I79_016257, Lysosome-associated membrane glycoprotein 2, Cricetulus griseus [G3HYW4]

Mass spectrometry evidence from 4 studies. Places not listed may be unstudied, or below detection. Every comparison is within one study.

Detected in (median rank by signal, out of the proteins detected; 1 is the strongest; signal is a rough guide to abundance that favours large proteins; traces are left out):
• CHO-K1 cells  #1900 of 3700 (2 studies, 1600 to 2300)
• CHO-K1GS cells  #2900 of 4700 (1 study)

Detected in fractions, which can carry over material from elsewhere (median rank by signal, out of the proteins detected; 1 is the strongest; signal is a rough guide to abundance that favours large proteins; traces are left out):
• CHO cells, subcellular fractions pooled  #500 of 4600 (1 study)

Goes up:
• day 7 vs day 3 of fed-batch cultivation [CHO-K1 cells from 2 L bioreactor fed-batch cultivations]: 2.3x (n=3)